**LOC100787600, TOG domain-containing protein, Glycine max**

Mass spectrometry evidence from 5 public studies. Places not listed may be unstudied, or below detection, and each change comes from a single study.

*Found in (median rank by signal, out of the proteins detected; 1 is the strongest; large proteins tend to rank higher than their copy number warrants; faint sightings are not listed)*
• root | no. 420 of 5500 (1 study)
• radicle | no. 640 of 3100 (1 study)
• alternative protein food | no. 1700 of 4300 (1 study)
• leaf | no. 2200 of 7200 (1 study)
• seed | no. 1600 of 3500 (1 study)